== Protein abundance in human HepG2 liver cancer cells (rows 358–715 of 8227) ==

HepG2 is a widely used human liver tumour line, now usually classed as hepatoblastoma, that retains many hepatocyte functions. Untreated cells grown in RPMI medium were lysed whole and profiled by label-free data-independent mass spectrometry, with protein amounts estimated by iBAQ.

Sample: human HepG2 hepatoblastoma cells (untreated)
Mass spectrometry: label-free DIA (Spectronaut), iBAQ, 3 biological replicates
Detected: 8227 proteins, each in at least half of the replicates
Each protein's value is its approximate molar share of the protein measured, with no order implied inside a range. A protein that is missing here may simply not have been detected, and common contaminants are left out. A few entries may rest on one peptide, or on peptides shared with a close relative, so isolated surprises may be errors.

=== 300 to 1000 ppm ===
ACADSB, Short/branched chain specific acyl-CoA dehydrogenase, mitochondrial
ACLY, ATP-citrate synthase
ACOT1, Acyl-coenzyme A thioesterase 1
ACTR2, Actin-related protein 2
AHSA1, Activator of 90 kDa heat shock protein ATPase homolog 1
AKR1A1, Aldo-keto reductase family 1 member A1
ALDH18A1, Delta-1-pyrroline-5-carboxylate synthase
ALDH4A1, Delta-1-pyrroline-5-carboxylate dehydrogenase, mitochondrial
ALDH7A1, Alpha-aminoadipic semialdehyde dehydrogenase
ANXA6, Annexin A6
APMAP, Adipocyte plasma membrane-associated protein
ARF4, ADP-ribosylation factor 4
ARPC3, Actin-related protein 2/3 complex subunit 3
ATP1A1, Sodium/potassium-transporting ATPase subunit alpha-1
ATP5PD, ATP synthase peripheral stalk subunit d, mitochondrial
BSG, Basigin
CACYBP, Calcyclin-binding protein
CAP1, Adenylyl cyclase-associated protein 1
CARHSP1, Calcium-regulated heat-stable protein 1
CBX3, Chromobox protein homolog 3
CDC37, Hsp90 co-chaperone Cdc37
CMPK1, UMP-CMP kinase
CPNE1, Copine-1
DARS1, Aspartate--tRNA ligase, cytoplasmic
DCXR, L-xylulose reductase
DDT, D-dopachrome decarboxylase
DDX17, Probable ATP-dependent RNA helicase DDX17
DDX3X, ATP-dependent RNA helicase DDX3X
DHX9, ATP-dependent RNA helicase A
DYNLL1, Dynein light chain 1, cytoplasmic
ECHS1, Enoyl-CoA hydratase, mitochondrial
ECI1, Enoyl-CoA delta isomerase 1, mitochondrial
EFTUD2, 116 kDa U5 small nuclear ribonucleoprotein component
EIF2S1, Eukaryotic translation initiation factor 2 subunit 1
EIF2S3, Eukaryotic translation initiation factor 2 subunit 3
ELAVL1, ELAV-like protein 1
GPC3, Glypican-3
HDLBP, Vigilin
HSD17B10, 3-hydroxyacyl-CoA dehydrogenase type-2
HSPA4, Heat shock 70 kDa protein 4
IGF2BP3, Insulin-like growth factor 2 mRNA-binding protein 3
IMPDH2, Inosine-5'-monophosphate dehydrogenase 2
JPT2, Jupiter microtubule associated homolog 2
KHDRBS1, KH domain-containing, RNA-binding, signal transduction-associated protein 1
KPNB1, Importin subunit beta-1
LAP3, Cytosol aminopeptidase
LMNB1, Lamin-B1
MATR3, Matrin-3
MGST2, Microsomal glutathione S-transferase 2
MTHFD1, C-1-tetrahydrofolate synthase, cytoplasmic
NANS, N-acetylneuraminate-9-phosphate synthase
NDUFA4, Cytochrome c oxidase subunit NDUFA4
NHERF1, Na(+)/H(+) exchange regulatory cofactor NHE-RF1
NIPSNAP1, Protein NipSnap homolog 1
NUDC, Nuclear migration protein nudC
NUTF2, Nuclear transport factor 2
OLA1, Obg-like ATPase 1
PPA1, Inorganic pyrophosphatase
PPIF, Peptidyl-prolyl cis-trans isomerase F, mitochondrial
PRDX4, Peroxiredoxin-4
PSMA4, Proteasome subunit alpha type-4
PSMA5, Proteasome subunit alpha type-5
PSMA6, Proteasome subunit alpha type-6
PSMB1, Proteasome subunit beta type-1
PSMC2, 26S proteasome regulatory subunit 7
PSMC3, 26S proteasome regulatory subunit 6A
PSMC5, 26S proteasome regulatory subunit 8
PSMC6, 26S proteasome regulatory subunit 10B
PSMD11, 26S proteasome non-ATPase regulatory subunit 11
PSPH, Phosphoserine phosphatase
PYCR1, Pyrroline-5-carboxylate reductase 1, mitochondrial
RAB11A, Ras-related protein Rab-11A
RBBP4, Histone-binding protein RBBP4
RBMX, RNA-binding motif protein, X chromosome
RCC1, Regulator of chromosome condensation
RPN2, Dolichyl-diphosphooligosaccharide--protein glycosyltransferase subunit 2
RPS27, Small ribosomal subunit protein eS27
RRBP1, Ribosome-binding protein 1
RSL1D1, Ribosomal L1 domain-containing protein 1
RTCB, RNA-splicing ligase RtcB homolog
S100P, Protein S100-P
SEC22B, Vesicle-trafficking protein SEC22b
SERBP1, SERPINE1 mRNA-binding protein 1
SNRNP70, U1 small nuclear ribonucleoprotein 70 kDa
SNRPB, Small nuclear ribonucleoprotein-associated proteins B and B'
SNU13, NHP2-like protein 1
SSR1, Translocon-associated protein subunit alpha
STMN1, Stathmin
TBCA, Tubulin-specific chaperone A
TCEA1, Transcription elongation factor A protein 1
TKFC, Triokinase/FMN cyclase
TMED10, Transmembrane emp24 domain-containing protein 10
TOMM22, Mitochondrial import receptor subunit TOM22 homolog
TPD52L2, Tumor protein D54
TRIM28, Transcription intermediary factor 1-beta
TXNDC17, Thioredoxin domain-containing protein 17
U2AF2, Splicing factor U2AF 65 kDa subunit
UBA1, Ubiquitin-like modifier-activating enzyme 1
UBE2I, SUMO-conjugating enzyme UBC9
UBE2L3, Ubiquitin-conjugating enzyme E2 L3
UQCRC1, Cytochrome b-c1 complex subunit 1, mitochondrial
UQCRC2, Cytochrome b-c1 complex subunit 2, mitochondrial
VAPA, Vesicle-associated membrane protein-associated protein A
VIL1, Villin-1
WDR1, WD repeat-containing protein 1
YWHAG, 14-3-3 protein gamma

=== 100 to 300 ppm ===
AARS1, Alanine--tRNA ligase, cytoplasmic
ABAT, 4-aminobutyrate aminotransferase, mitochondrial
ACAA2, 3-ketoacyl-CoA thiolase, mitochondrial
ACADM, Medium-chain specific acyl-CoA dehydrogenase, mitochondrial
ACO2, Aconitate hydratase, mitochondrial
ACTR3, Actin-related protein 3
ACY1, Aminoacylase-1
ADRM1, Proteasomal ubiquitin receptor ADRM1
AGMAT, Guanidino acid hydrolase, mitochondrial
AIFM1, Apoptosis-inducing factor 1, mitochondrial
AIMP1, Aminoacyl tRNA synthase complex-interacting multifunctional protein 1
AKR1B1, Aldo-keto reductase family 1 member B1
AKR1C2, Aldo-keto reductase family 1 member C2
ALDH1A2, Retinal dehydrogenase 2
ALDOC, Fructose-bisphosphate aldolase C
ARCN1, Coatomer subunit delta
ASL, Argininosuccinate lyase
ATP1B1, Sodium/potassium-transporting ATPase subunit beta-1
ATP5MK, ATP synthase F(0) complex subunit k, mitochondrial
ATP5PB, ATP synthase peripheral stalk subunit b, mitochondrial
BAZ1A, Bromodomain adjacent to zinc finger domain protein 1A
BLVRA, Biliverdin reductase A
BUB3, Mitotic checkpoint protein BUB3
CALU, Calumenin
CAPRIN1, Caprin-1
CAT, Catalase
CDC42, Cell division control protein 42 homolog
CDV3, Protein CDV3 homolog
CES1, Liver carboxylesterase 1
CFL2, Cofilin-2
CHP1, Calcineurin B homologous protein 1
CKAP4, Cytoskeleton-associated protein 4
CKB, Creatine kinase B-type
CNDP2, Cytosolic non-specific dipeptidase
CNN2, Calponin-2
CNN3, Calponin-3
CNP, 2',3'-cyclic-nucleotide 3'-phosphodiesterase
COMT, Catechol O-methyltransferase
COPA, Coatomer subunit alpha
COPZ1, Coatomer subunit zeta-1
CORO1C, Coronin-1C
COTL1, Coactosin-like protein
CPPED1, Serine/threonine-protein phosphatase CPPED1
CPSF6, Cleavage and polyadenylation specificity factor subunit 6
CPVL, Probable serine carboxypeptidase CPVL
CRYZ, Quinone oxidoreductase
CSE1L, Exportin-2
CSNK2A1, Casein kinase II subunit alpha
CSTB, Cystatin-B
CTNNB1, Catenin beta-1
CTTN, Src substrate cortactin
DAD1, Dolichyl-diphosphooligosaccharide--protein glycosyltransferase subunit DAD1
DAZAP1, DAZ-associated protein 1
DDB1, DNA damage-binding protein 1
DDX1, ATP-dependent RNA helicase DDX1
DDX21, Nucleolar RNA helicase 2
DHX15, ATP-dependent RNA helicase DHX15
DLD, Dihydrolipoyl dehydrogenase, mitochondrial
DLST, Dihydrolipoyllysine-residue succinyltransferase component of 2-oxoglutarate dehydrogenase complex, mitochondrial
DNAJB1, DnaJ homolog subfamily B member 1
DPYSL2, Dihydropyrimidinase-related protein 2
DSTN, Destrin
ECH1, Delta(3,5)-Delta(2,4)-dienoyl-CoA isomerase, mitochondrial
EDF1, Endothelial differentiation-related factor 1
EEF1A2, Elongation factor 1-alpha 2
EIF1, Eukaryotic translation initiation factor 1
EIF2S2, Eukaryotic translation initiation factor 2 subunit 2
EIF3A, Eukaryotic translation initiation factor 3 subunit A
EIF3B, Eukaryotic translation initiation factor 3 subunit B
EIF3C, Eukaryotic translation initiation factor 3 subunit C
EIF3F, Eukaryotic translation initiation factor 3 subunit F
EIF3G, Eukaryotic translation initiation factor 3 subunit G
EIF3I, Eukaryotic translation initiation factor 3 subunit I
EIF4B, Eukaryotic translation initiation factor 4B
EIF4E, Eukaryotic translation initiation factor 4E
EIF4H, Eukaryotic translation initiation factor 4H
EPHX1, Epoxide hydrolase 1
ERH, Enhancer of rudimentary homolog
ESD, S-formylglutathione hydrolase
EWSR1, RNA-binding protein EWS
EZR, Ezrin
FBL, rRNA 2'-O-methyltransferase fibrillarin
FEN1, Flap endonuclease 1
FH, Fumarate hydratase, mitochondrial
FKBP4, Peptidyl-prolyl cis-trans isomerase FKBP4
FUBP1, Far upstream element-binding protein 1
G6PD, Glucose-6-phosphate 1-dehydrogenase
GALM, Galactose mutarotase
GARS1, Glycine--tRNA ligase
GART, Trifunctional purine biosynthetic protein adenosine-3
GFPT1, Glutamine--fructose-6-phosphate aminotransferase [isomerizing] 1
GLOD4, Glyoxalase domain-containing protein 4
GLRX3, Glutaredoxin-3
GMDS, GDP-mannose 4,6 dehydratase
GRHPR, Glyoxylate reductase/hydroxypyruvate reductase
GSR, Glutathione reductase, mitochondrial
GSS, Glutathione synthetase
H2AC21, Histone H2A type 2-B
HADH, Hydroxyacyl-coenzyme A dehydrogenase, mitochondrial
HDGF, Hepatoma-derived growth factor
HIBADH, 3-hydroxyisobutyrate dehydrogenase, mitochondrial
HIGD1A, HIG1 domain family member 1A, mitochondrial
HMGA2, High mobility group protein HMGI-C
HMGN3, High mobility group nucleosome-binding domain-containing protein 3
HNRNPA0, Heterogeneous nuclear ribonucleoprotein A0
HNRNPAB, Heterogeneous nuclear ribonucleoprotein A/B
HNRNPH3, Heterogeneous nuclear ribonucleoprotein H3
HNRNPR, Heterogeneous nuclear ribonucleoprotein R
HSD17B4, Peroxisomal multifunctional enzyme type 2
HSPH1, Heat shock protein 105 kDa
IMMT, MICOS complex subunit MIC60
ISOC2, Isochorismatase domain-containing protein 2
KARS1, Lysine--tRNA ligase
KHSRP, Far upstream element-binding protein 2
KRT7, Keratin, type II cytoskeletal 7
LDHB, L-lactate dehydrogenase B chain
LGALS1, Galectin-1
LMAN1, Protein ERGIC-53
LMAN2, Vesicular integral-membrane protein VIP36
LMNB2, Lamin-B2
LONP1, Lon protease homolog, mitochondrial
LRRC47, Leucine-rich repeat-containing protein 47
LSM3, U6 snRNA-associated Sm-like protein LSm3
MANF, Mesencephalic astrocyte-derived neurotrophic factor
MAP4, Microtubule-associated protein 4
MAPK1, Mitogen-activated protein kinase 1
MAT2A, S-adenosylmethionine synthase isoform type-2
MOGS, Mannosyl-oligosaccharide glucosidase
MPST, 3-mercaptopyruvate sulfurtransferase
MRPS34, Small ribosomal subunit protein mS34
MTCH2, Mitochondrial carrier homolog 2
MYDGF, Myeloid-derived growth factor
MYH10, Myosin-10
NAP1L1, Nucleosome assembly protein 1-like 1
NAP1L4, Nucleosome assembly protein 1-like 4
NARS1, Asparagine--tRNA ligase, cytoplasmic
NDUFA13, NADH dehydrogenase [ubiquinone] 1 alpha subcomplex subunit 13
NDUFA8, NADH dehydrogenase [ubiquinone] 1 alpha subcomplex subunit 8
NDUFB10, NADH dehydrogenase [ubiquinone] 1 beta subcomplex subunit 10
NDUFB4, NADH dehydrogenase [ubiquinone] 1 beta subcomplex subunit 4
NDUFS3, NADH dehydrogenase [ubiquinone] iron-sulfur protein 3, mitochondrial
NOP56, Nucleolar protein 56
NPEPPS, Puromycin-sensitive aminopeptidase
NUDT21, Cleavage and polyadenylation specificity factor subunit 5
NUDT5, ADP-sugar pyrophosphatase
OTUB1, Ubiquitin thioesterase OTUB1
PABPN1, Polyadenylate-binding protein 2
PAFAH1B2, Platelet-activating factor acetylhydrolase IB subunit alpha2
PARP1, Poly [ADP-ribose] polymerase 1
PCBD1, Pterin-4-alpha-carbinolamine dehydratase
PCMT1, Protein-L-isoaspartate(D-aspartate) O-methyltransferase
PDAP1, 28 kDa heat- and acid-stable phosphoprotein
PDCD5, Programmed cell death protein 5
PDCD6, Programmed cell death protein 6
PDHA1, Pyruvate dehydrogenase E1 component subunit alpha, somatic form, mitochondrial
PDHB, Pyruvate dehydrogenase E1 component subunit beta, mitochondrial
PGLS, 6-phosphogluconolactonase
PKLR, Pyruvate kinase PKLR
PLIN3, Perilipin-3
PNP, Purine nucleoside phosphorylase
PNPO, Pyridoxine-5'-phosphate oxidase
PPIL1, Peptidyl-prolyl cis-trans isomerase-like 1
PPP2CB, Serine/threonine-protein phosphatase 2A catalytic subunit beta isoform
PPP2R1A, Serine/threonine-protein phosphatase 2A 65 kDa regulatory subunit A alpha isoform
PRKCSH, Glucosidase 2 subunit beta
PRMT1, Protein arginine N-methyltransferase 1
PRMT5, Protein arginine N-methyltransferase 5
PRPF19, Pre-mRNA-processing factor 19
PSMA2, Proteasome subunit alpha type-2
PSMA3, Proteasome subunit alpha type-3
PSMB3, Proteasome subunit beta type-3
PSMB4, Proteasome subunit beta type-4
PSMB5, Proteasome subunit beta type-5
PSMB6, Proteasome subunit beta type-6
PSMB7, Proteasome subunit beta type-7
PSMC1, 26S proteasome regulatory subunit 4
PSMC4, 26S proteasome regulatory subunit 6B
PSMD14, 26S proteasome non-ATPase regulatory subunit 14
PSMD2, 26S proteasome non-ATPase regulatory subunit 2
PSMD3, 26S proteasome non-ATPase regulatory subunit 3
PSMD7, 26S proteasome non-ATPase regulatory subunit 7
PSME3, Proteasome activator complex subunit 3
PSMF1, Proteasome inhibitor PI31 subunit
PUF60, Poly(U)-binding-splicing factor PUF60
QARS1, Glutamine--tRNA ligase
QDPR, Dihydropteridine reductase
QPRT, Nicotinate-nucleotide pyrophosphorylase [carboxylating]
RAB10, Ras-related protein Rab-10
RAB5A, Ras-related protein Rab-5A
RAB5C, Ras-related protein Rab-5C
RAB6A, Ras-related protein Rab-6A
RAD23B, UV excision repair protein RAD23 homolog B
RALB, Ras-related protein Ral-B
RAP1B, Ras-related protein Rap-1b
RARS1, Arginine--tRNA ligase, cytoplasmic
RBM14, RNA-binding protein 14
RNPS1, RNA-binding protein with serine-rich domain 1
RPS6KA3, Ribosomal protein S6 kinase alpha-3
RUVBL1, RuvB-like 1
RUVBL2, RuvB-like 2
SAR1A, Small COPII coat GTPase SAR1A
SARNP, SAP domain-containing ribonucleoprotein
SDHB, Succinate dehydrogenase [ubiquinone] iron-sulfur subunit, mitochondrial
SEC23A, Protein transport protein Sec23A
SEC31A, Protein transport protein Sec31A
SEC61G, Protein transport protein Sec61 subunit gamma
SEPTIN2, Septin-2
SEPTIN9, Septin-9
SF1, Splicing factor 1
SF3B2, Splicing factor 3B subunit 2
SF3B3, Splicing factor 3B subunit 3
SF3B6, Splicing factor 3B subunit 6
SFXN1, Sideroflexin-1
SLC25A1, Tricarboxylate transport protein, mitochondrial
SLC2A3, Solute carrier family 2, facilitated glucose transporter member 3
SNRPA, U1 small nuclear ribonucleoprotein A
SNRPA1, U2 small nuclear ribonucleoprotein A'
SORD, Sorbitol dehydrogenase
SPTAN1, Spectrin alpha chain, non-erythrocytic 1
SRM, Spermidine synthase
SRSF10, Serine/arginine-rich splicing factor 10
SRSF9, Serine/arginine-rich splicing factor 9
SSRP1, FACT complex subunit SSRP1
STOML2, Stomatin-like protein 2, mitochondrial
SULT2A1, Sulfotransferase 2A1
SURF4, Surfeit locus protein 4
TAGLN2, Transgelin-2
TARDBP, TAR DNA-binding protein 43
TFAM, Transcription factor A, mitochondrial
TIMM13, Mitochondrial import inner membrane translocase subunit Tim13
TMED9, Transmembrane emp24 domain-containing protein 9
TMPO, Lamina-associated polypeptide 2, isoforms beta/gamma
TOP1, DNA topoisomerase 1
TRA2B, Transformer-2 protein homolog beta
TRAP1, Heat shock protein 75 kDa, mitochondrial
TSN, Translin
TUBB3, Tubulin beta-3 chain
TXNDC12, Thioredoxin domain-containing protein 12
TXNL1, Thioredoxin-like protein 1
U2AF1, Splicing factor U2AF 35 kDa subunit
UBE2D2, Ubiquitin-conjugating enzyme E2 D2
UBFD1, Ubiquitin domain-containing protein UBFD1
UFM1, Ubiquitin-fold modifier 1
UGP2, UTP--glucose-1-phosphate uridylyltransferase
UQCRFS1, Cytochrome b-c1 complex subunit Rieske, mitochondrial
VARS1, Valine--tRNA ligase
VDAC3, Non-selective voltage-gated ion channel VDAC3
VTA1, Vacuolar protein sorting-associated protein VTA1 homolog
WDR77, Methylosome protein WDR77
YARS1, Tyrosine--tRNA ligase, cytoplasmic
YWHAH, 14-3-3 protein eta
YWHAQ, 14-3-3 protein theta